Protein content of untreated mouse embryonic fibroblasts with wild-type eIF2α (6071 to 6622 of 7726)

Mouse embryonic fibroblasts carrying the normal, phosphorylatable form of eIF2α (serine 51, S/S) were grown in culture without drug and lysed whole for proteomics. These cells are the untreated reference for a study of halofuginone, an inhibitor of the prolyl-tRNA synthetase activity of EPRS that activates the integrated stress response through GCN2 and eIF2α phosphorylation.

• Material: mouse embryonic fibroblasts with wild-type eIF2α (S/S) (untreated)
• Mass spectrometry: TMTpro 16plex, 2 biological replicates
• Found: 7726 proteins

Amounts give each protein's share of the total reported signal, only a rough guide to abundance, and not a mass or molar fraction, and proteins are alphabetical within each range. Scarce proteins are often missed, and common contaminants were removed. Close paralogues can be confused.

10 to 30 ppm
• 1110059E24Rik [Q9CQ90]
• 5031439G07Rik [Q3UE31]
• Abcb1a [P21447]
• Abhd13 [Q80UX8]
• Abi2 [P62484]
• Acyp1 [P56376]
• Adck5 [Q80V03]
• Aga [Q64191]
• Aif1l [Q9EQX4]
• Ajuba [Q91XC0]
• Aldh3b1 [Q80VQ0]
• Alkbh1 [P0CB42]
• Als2 [Q920R0]
• Amd2/Amd1 [D3Z6H8]
• Ampd3 [O08739]
• Anapc16 [Q9CPV2]
• Ankh [Q9JHZ2]
• Apobec3 [Q99J72]
• Appl2 [Q8K3G9]
• Arl6ip4 [Q9JM93]
• Arsa [P50428]
• Atg14 [Q8CDJ3]
• Atxn3 [Q9CVD2]
• Auh [Q9JLZ3]
• B4galnt1 [Q09200]
• Bag4 [Q8CI61]
• Bdp1 [Q571C7]
• Bicral [Q8CHH5]
• Borcs8 [Q9D6Y4]
• Brd9 [Q3UQU0]
• Brf1 [Q8CFK2]
• Casp12 [O08736]
• Ccdc127 [Q3TC33]
• Ccnyl1 [D3YUJ3]
• Cdc42se1 [Q8BHL7]
• Cdkn2a [Q64364]
• Chpf [Q6IQX7]
• Col11a1 [Q61245]
• Commd2 [Q8BXC6]
• Coro2b [Q8BH44]
• Cox10 [Q8CFY5]
• Cpped1 [Q8BFS6]
• Ctnnbip1 [Q9JJN6]
• Dctd [Q8K2D6]
• Dgkq [Q6P5E8]
• Dhrs11 [Q3U0B3]
• Dipk1b [Q99ML4]
• Dmac2 [Q9D7K5]
• Dnaaf2 [Q8BPI1]
• Dnaja4 [Q9JMC3]
• Dock6 [Q8VDR9]
• Dusp19 [Q99N12]
• Eapp [Q5BU09]
• Eif4ebp2 [P70445]
• Eng [Q63961]
• Enkd1 [Q7TSV9]
• Ercc6 [F8VPZ5]
• Etv3 [Q3U1H6]
• F8a1 [Q00558]
• Faap100 [A2ACJ2]
• Fam110a [Q8R184]
• Fam133b [Q9CVI2]
• Fam216a [Q9DB54]
• Fbxl15 [Q91W61]
• Fbxo11 [Q7TPD1]
• Fibp [Q9JI19]
• Fkbp14 [P59024]
• Fnip1 [Q68FD7]
• Fuca2 [Q99KR8]
• Fyn [P39688]
• G2e3 [Q5RJY2]
• G6pc3 [Q6NSQ9]
• Galt [Q03249]
• Gba2 [Q69ZF3]
• Gm55359 [A0A2I3BQS8]
• Gpatch11 [Q3UFS4]
• Gpatch2 [Q7TQC7]
• Gpcpd1 [Q8C0L9]
• Grk5 [Q8VEB1]
• Grm1 [P97772]
• Gsdmd [Q9D8T2]
• Gsdme [Q9Z2D3]
• Gskip [Q8BGR8]
• Gstt3 [Q99L20]
• Gtf2h3 [Q8VD76]
• H2rsp [Q8K403]
• Has2 [P70312]
• Hax1 [O35387]
• Hectd4 [E9Q2E4]
• Herpud1 [Q9JJK5]
• Hira [Q61666]
• Hivep3 [A2A884]
• Hps3 [Q91VB4]
• Iah1 [Q9DB29]
• Ift20 [Q61025]
• Ift27 [Q9D0P8]
• Ints15 [Q8BGA7]
• Irf9 [Q61179]
• Irgq [Q8VIM9]
• Jag1 [Q9QXX0]
• Kansl1 [Q80TG1]
• Kif3c [O35066]
• Lcmt2 [Q8BYR1]
• Letmd1 [Q924L1]
• Lgals3bp [Q07797]
• Manba [Q8K2I4]
• Map3k2 [Q61083]
• Mbip [Q99LQ1]
• Med13l [Q6JPI3]
• Mex3b [Q69Z36]
• Mfsd5 [Q921Y4]
• Miga2 [Q8BK03]
• Mindy3 [Q9CV28]
• Mmaa [Q8C7H1]
• Mpg [Q04841]
• Mpzl1 [Q3TEW6]
• Mrpl14 [Q9D1I6]
• Mrpl55 [Q9CZ83]
• Mrps18c [Q8R2L5]
• Mrps21 [P58059]
• Mxra7 [Q9CZH7]
• Mylk [Q6PDN3]
• Mzt1 [Q8BUR9]
• N4bp2l2 [Q8JZS6]
• Nabp2 [Q8R2Y9]
• Nav1 [Q8CH77]
• Nbea [Q9EPN1]
• Nbr1 [P97432]
• Ncs1 [Q8BNY6]
• Nebl [Q9DC07]
• Nectin1 [Q9JKF6]
• Ngef [Q8CHT1]
• Nkx2-8 [O70584]
• Nmnat1 [Q9EPA7]
• Nrm [Q8VC65]
• Ogfod3 [Q9D136]
• Pafah2 [Q8VDG7]
• Pank1 [Q8K4K6]
• Pard6b [Q9JK83]
• Patj [Q63ZW7]
• Pcgf5 [Q3UK78]
• Pcmtd2 [Q8BHD8]
• Pde4a [O89084]
• Pex7 [P97865]
• Phf20l1 [Q8CCJ9]
• Phrf1 [A6H619]
• Plat [P11214]
• Plpp1 [Q61469]
• Pomk [Q3TUA9]
• Ppp2r2d [Q925E7]
• Prelid1 [Q8R107]
• Prrx1 [P63013]
• Psrc1 [Q9D0P7]
• Ptk2b [Q9QVP9]
• Ptpn6 [P29351]
• Rab13 [Q9DD03]
• Rabif [Q91X96]
• Rad9a [Q9Z0F6]
• Ralgapa1 [Q6GYP7]
• Ramac [Q9CQY2]
• Rangrf [Q9JIB0]
• Rcc1l [Q9CYF5]
• Rdh10 [Q8VCH7]
• Relb [Q04863]
• Resf1 [Q5DTW7]
• Rfxap [Q8VCG9]
• Rgl2 [Q61193]
• Rnf10 [Q3UIW5]
• Rnf113a1 [Q8R3P8]
• Rnf14 [Q9JI90]
• Rrad [O88667]
• Rtel1 [Q0VGM9]
• Rtl3 [Q6P1Y1]
• Runx3 [Q64131]
• S100a3 [P62818]
• Scai [Q8C8N2]
• Scamp2 [Q9ERN0]
• Sdhaf2 [Q8C6I2]
• Sec61g [P60060]
• Senp6 [B7ZWN9]
• Sh3rf1 [Q69ZI1]
• Simc1 [E9Q6E9]
• Slc19a1 [P41438]
• Slc30a7 [Q9JKN1]
• Slc39a10 [Q6P5F6]
• Smim26 [Q3V460]
• Smyd4 [Q8BTK5]
• Sp2 [Q9D2H6]
• Stk16 [O88697]
• Supt3 [Q8BVY4]
• Synj2 [Q9D2G5]
• Taf12 [Q8VE65]
• Tanc2 [A2A690]
• Tbc1d12 [Q6A039]
• Tbc1d20 [Q9D9I4]
• Tcp11l1 [Q8BTG3]
• Tent2 [Q91YI6]
• Tmem120a [Q8C1E7]
• Tmem168 [Q91VX9]
• Tmem222 [Q8BVA2]
• Tmem245 [B1AZA5]
• Tmppe [D3Z286]
• Tmtc4 [Q8BG19]
• Tprkb [Q8QZZ7]
• Trabd [Q99JY4]
• Trpc4ap [Q9JLV2]
• Trpm7 [Q923J1]
• Ttc28 [Q80XJ3]
• Ttll4 [Q80UG8]
• Txlng [Q8BHN1]
• Uba52 [P62984]
• Ung [P97931]
• Uros [P51163]
• Vcf1 [A2A6P4]
• Vgll4 [Q80V24]
• Wdr53 [Q9DB94]
• Wdr59 [Q8C0M0]
• Wrap73 [Q9JM98]
• Xpa [Q64267]
• Xpr1 [Q9R031]
• Zbtb5 [Q7TQG0]
• Zfp28 [P10078]
• Zfp36l1 [P23950]
• Zfp61 [Q923D1]
• Zfp62 [Q8C827]
• Zfx [P17012]
• Zgpat [Q8VDM1]
• Znf131 [Q8K3J5]
• Znf263 [Q8CF60]
• Znf318 [Q99PP2]
• Znf346 [Q9R0B7]
• Znf655 [Q9CZP3]

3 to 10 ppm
• 1110065P20Rik [B1ARW8]
• 2410002F23Rik [Q3TE80]
• 4933434E20Rik [Q8R092]
• Abcd4 [O89016]
• Abcg2 [Q7TMS5]
• Acan [Q61282]
• Acap3 [A2ADA6]
• Accs [A2AIG8]
• Adarb1 [Q91ZS8]
• Adat3 [Q6PAT0]
• Adprm [Q99KS6]
• Afg1l [Q3V384]
• Ahi1 [Q8K3E5]
• Alas1 [Q8VC19]
• Alg14 [Q9D081]
• Alkbh7 [Q9D6Z0]
• Ammecr1l [Q8JZZ6]
• Ankrd10 [Q99LW0]
• Ankrd26 [Q811D2]
• Ano8 [Q6PB70]
• Anpep [P97449]
• Ap1ar [E9PYF7]
• Ap1g2 [O88512]
• Ap4m1 [Q9JKC7]
• Arhgap42 [B2RQE8]
• Arl5a/Arl5b/Arl5c [Q80ZU0]
• Arl6ip6 [Q8BH07]
• Armc5 [Q5EBP3]
• Ash1l [Q99MY8]
• Atf2 [P16951]
• Azi2 [Q9QYP6]
• B3gat3 [P58158]
• B3GNT2 [Q9Z222]
• Bach1 [P97302]
• Bbs9 [Q811G0]
• Bloc1s2 [Q9CWG9]
• Blzf1 [Q8R2X8]
• Btd [Q8CIF4]
• C1galt1c1 [Q9JMG2]
• C2cd2l [Q80X80]
• Cab39l [Q9DB16]
• Capn5 [O08688]
• Ccser2 [Q3UHI0]
• Cdca7l [Q922M5]
• Cdin1 [Q3U4G0]
• Cebpd [Q00322]
• Cenps [Q9D084]
• Cenpt [Q3TJM4]
• Cep152 [A2AUM9]
• Cgref1 [Q8R1U2]
• Chchd1 [Q9CQA6]
• Chrac1 [Q9JKP8]
• Cinp [Q9D0V8]
• Clk4 [O35493]
• Cluap1 [Q8R3P7]
• COA4 [Q8BT51]
• Col16a1 [Q8BLX7]
• Coq5 [Q9CXI0]
• Cpq [Q9WVJ3]
• Crip2 [Q9DCT8]
• Cry1 [P97784]
• Csgalnact2 [Q8C1F4]
• Csnk1g3 [Q8C4X2]
• Cyth2 [P63034]
• Dapp1 [Q9QXT1]
• Dclk2 [Q6PGN3]
• Ddr1 [Q03146]
• Dennd5b [A2RSQ0]
• Dock3 [Q8CIQ7]
• Dpy19l4 [A2AJQ3]
• Dtnb [O70585]
• Dync2i2 [Q5U4F6]
• Dynlt3 [P56387]
• Ears2 [Q9CXJ1]
• Egr1 [P08046]
• Endod1 [Q8C522]
• Epc2 [Q8C0I4]
• Ezh1 [P70351]
• Fahd2a [Q3TC72]
• Fam185a [Q7TPD2]
• Fam193b [Q3U2K0]
• Fbxo45 [Q8K3B1]
• Fbxo7 [Q3U7U3]
• Fbxw17 [Q8CFE8]
• Fcf1 [Q9CTH6]
• Ferry3 [Q91YN0]
• Firrm [Q3TQQ9]
• Flrt2 [Q8BLU0]
• Frk [Q922K9]
• Frmd8 [Q3UFK8]
• FRRS1 [Q8K385]
• Fst [P47931]
• Fut11 [Q8BHC9]
• Gchfr [P99025]
• Gde1 [Q9JL56]
• Gdpd1 [Q9CRY7]
• Gemin7 [Q9CWY4]
• Gemin8 [Q8BHE1]
• Gid4 [Q9CPY6]
• Gm20441 [G3UYJ7]
• Gmip [Q6PGG2]
• Gpatch1 [Q9DBM1]
• Gpbp1 [Q6NXH3]
• Gtf2h5 [Q8K2X8]
• Gtf2ird1 [Q9JI57]
• Gtpbp3 [Q923K4]
• Hacd2 [Q9D3B1]
• Hace1 [Q3U0D9]
• Haus2 [Q9CQS9]
• Hdhd3 [Q9CYW4]
• Hikeshi [Q9DD02]
• Hmgcr [Q01237]
• Hmgxb4 [Q80Y32]
• Hps6 [Q8BLY7]
• Iba57 [Q8CAK1]
• Ifi44 [Q8BV66]
• Ift56 [Q8BS45]
• Ift57 [Q8BXG3]
• Igfbp7 [Q61581]
• Impa2 [Q91UZ5]
• Inafm2 [A0A1L1STD6]
• Inpp4a [Q9EPW0]
• Inpp5k [Q8C5L6]
• Insr [P15208]
• Ip6k1 [Q6PD10]
• Itgb1bp1 [O35671]
• Jade1 [Q6ZPI0]
• Jcad [Q5DTX6]
• Jun [P05627]
• Kansl2 [Q8BQR4]
• Kctd17 [E0CYQ0]
• Kctd20 [Q8CDD8]
• Kctd4 [Q9D7X1]
• Kiaa1549 [Q68FD9]
• Kif5c [P28738]
• Larp1b [F6U5V1]
• Leprot [O89013]
• Lmo4 [P61969]
• Loxl2 [P58022]
• Lpin3 [Q99PI4]
• Lrif1 [Q8CDD9]
• Lurap1l [Q8K2P1]
• Maco1 [Q7TQE6]
• Madd [A2AGQ2]
• Maff [O54791]
• Map2k7 [Q8CE90]
• Mapda [Q80SY6]
• Mapk8ip3 [Q9ESN9]
• Mapkap1 [Q8BKH7]
• Med30 [Q9CQI9]
• Meis1 [Q60954]
• Mettl15 [Q9DCL4]
• Mettl17 [Q3U2U7]
• Mettl26 [Q9DCS2]
• Mettl8 [A2AUU0]
• Mex3d [Q3UE17]
• Mfsd1 [Q9DC37]
• Mfsd8 [Q8BH31]
• Mgat5 [Q8R4G6]
• Mid1 [O70583]
• Mink1 [Q7TT13]
• Mitd1 [Q8VDV8]
• Mllt3 [A2AM29]
• Mnt [O08789]
• Mpdu1 [Q9R0Q9]
• Mpnd [Q3TV65]
• Mrpl54 [Q9CPW3]
• Mrps14 [Q9CR88]
• Mrps24 [Q9CQV5]
• Mtbp [Q8BJS8]
• Mtnap1 [Q6PIX9]
• Mtnd5 [P03921]
• Mttp [O08601]
• Mtus1 [Q5HZI1]
• Mul1 [Q8VCM5]
• Naa38 [Q9D2U5]
• Naaa [Q9D7V9]
• Nbdy [A0A0N4SUI7]
• Ncoa4 [Q5U4H9]
• Ncoa7 [Q6DFV7]
• Ndel1 [Q9ERR1]
• Nhsl1 [Q8CAF4]
• Nkiras2 [Q9CR56]
• Nr2c2ap [Q3TV70]
• Nudt14 [Q9D142]
• Nudt8 [Q9CR24]
• Oasl1 [Q8VI94]
• Oasl2 [Q9Z2F2]
• Oplah [Q8K010]
• Parp8 [Q3UD82]
• Pdcd4 [Q61823]
• Pde4b [B1AWC8]
• Pex16 [Q91XC9]
• Pfkfb3 [A0A0A6YY64]
• Pgap1 [Q3UUQ7]
• Pgpep1 [Q9ESW8]
• Phf20 [Q8BLG0]
• Pias2 [Q8C5D8]
• Pklr [P53657]
• Pkp1 [P97350]
• Plekho1 [Q9JIY0]
• Plpp2 [Q9DAX2]
• Pnpo [Q91XF0]
• Polg [P54099]
• Polr2m [Q6P6I6]
• Postn [Q62009]
• Ppcdc [Q8BZB2]
• Ppcs [Q8VDG5]
• Prdm2 [A2A7B5]
• Prkd2 [Q8BZ03]
• Prr11 [Q8BHE0]
• Prr14 [Q7TPN9]
• Psmb10 [O35955]
• Pstk [Q8BP74]
• Ptdss2 [Q9Z1X2]
• Ptprf [A2A8L5]
• Ptprs [B0V2N1]
• Pxylp1 [Q8BHA9]
• Q3U6N9, UPF0488 protein C8orf33 homolog
• Q9D9H8, Mitochondrial protein C2orf69 homolog
• Rad51b [O35719]
• Ralgapb [Q8BQZ4]
• Rassf2 [Q8BMS9]
• Rbfa [Q6P3B9]
• Rbis [Q0VG62]
• Rcbtb1 [Q6NXM2]
• Rest [Q8VIG1]
• Rgs19 [Q9CX84]
• Ric8b [Q80XE1]
• Riox1 [Q9JJF3]
• Rmc1 [Q8VC42]
• Rnf123 [Q5XPI3]
• Rnf181 [Q9CY62]
• Rnf187 [Q8BFX1]
• Rnf5 [O35445]
• Rpl37 [Q9D823]
• Rps6kb2 [Q9Z1M4]
• Rrm2b [Q6PEE3]
• Rusf1 [Q91W34]
• Rybp [Q8CCI5]
• Scmh1 [Q8K214]
• Scnm1 [Q8K136]
• Sec11c [Q9D8V7]
• Sema3a [O08665]
• Sema4b [Q62179]
• Sephs2 [P97364]
• Serpinb9b [Q9DAV6]
• Setd5 [Q5XJV7]
• Sfxn2 [Q925N2]
• Shq1 [Q7TMX5]
• Siva1 [O54926]
• Slbp [P97440]
• Slc30a5 [Q8R4H9]
• Slc30a6 [Q8BJM5]
• Slc35a1 [Q61420]
• Slc44a1 [Q6X893]
• Slc7a6 [Q8BGK6]
• Slc9a6 [A1L3P4]
• Slco3a1 [Q8R3L5]
• Smad5 [P97454]
• Smug1 [Q6P5C5]
• Spice1 [Q8C804]
• Spindoc [Q05AH6]
• Spop [Q6ZWS8]
• Spred1 [Q924S8]
• St7 [Q99M96]
• Stard3 [Q61542]
• Stard5 [Q9EPQ7]
• Supt7l [Q9CZV5]
• Szt2 [A2A9C3]
• Taf3 [Q5HZG4]
• Tbc1d17 [Q8BYH7]
• Tbpl1 [P62340]
• Tcf7 [Q00417]
• Tgfbi [P82198]
• Tmem201 [A2A8U2]
• Tmem230 [Q8CIB6]
• Tmem237 [Q3V0J1]
• Tmem50a [Q9CXL1]
• Tmem87b [Q8BKU8]
• Tmod2 [Q9JKK7]
• Tmub1 [Q9JMG3]
• Tnfaip2 [Q61333]
• Tnrc6c [Q3UHC0]
• Tom1 [O88746]
• Tomm7 [Q9D173]
• Tpd52l1 [O54818]
• Trappc10 [Q3TLI0]
• Trappc6b [Q9D289]
• Trmt61a [Q80XC2]
• Tspan14 [Q8QZY6]
• Tsr2 [Q8C8T8]
• Ttc19 [Q8CC21]
• Tti1 [Q91V83]
• Ttll1 [Q91V51]
• Txnrd2 [Q9JLT4]
• Use1 [Q9CQ56]
• Usp20 [Q8C6M1]
• Usp46 [P62069]
• Vamp5 [Q9Z2P8]
• Vav2 [Q60992]
• Vezt [Q3ZK22]
• Vhl [P40338]
• Vps13b [Q80TY5]
• Vps54 [Q5SPW0]
• Wdr54 [Q9R0D8]
• Wdr90 [H7BX49]
• Xdh [Q00519]
• Xpc [P51612]
• Yipf5 [Q9EQQ2]
• Zbtb10 [E9Q8X5]
• Zbtb21 [Q8R0A4]
• Zeb2 [Q9R0G7]
• Zfand6 [Q9DCH6]
• Zfp275 [Q3UQ14]
• Zfyve1 [Q810J8]
• Zfyve27 [Q3TXX3]
• Zkscan1 [Q8BGS3]
• Znf22 [Q9ERU3]
• Znf319 [Q9ERR8]